**SPAC27D7.11c (Uncharacterized but2-like protein C27D7.11c) in Schizosaccharomyces pombe**

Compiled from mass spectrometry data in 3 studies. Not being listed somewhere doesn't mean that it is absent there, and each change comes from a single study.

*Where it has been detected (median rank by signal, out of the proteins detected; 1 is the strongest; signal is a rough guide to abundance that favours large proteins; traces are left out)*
cultured cells; rank 1500 of 3600 (1 study)

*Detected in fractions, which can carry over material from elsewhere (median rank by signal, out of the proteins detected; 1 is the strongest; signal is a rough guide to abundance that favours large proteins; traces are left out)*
cultured cells, culture medium; rank 85 of 2800 (1 study)

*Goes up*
Schizosaccharomyces pombe whole-cell lysates; phosphate-free medium for 4 h vs before starvation: 6.3x
Schizosaccharomyces pombe whole-cell lysates; phosphate-free medium for 8 h vs before starvation: 6x
Schizosaccharomyces pombe whole-cell lysates; phosphate-free medium for 12 h vs before starvation: 5.4x
Schizosaccharomyces pombe whole-cell lysates; phosphate-free medium for 24 h vs before starvation: 4.7x
culture medium of Schizosaccharomyces pombe cells grown in defined synthetic medium for 12 h; phosphate starvation for 12 h vs phosphate-replete medium: 14x (n=3)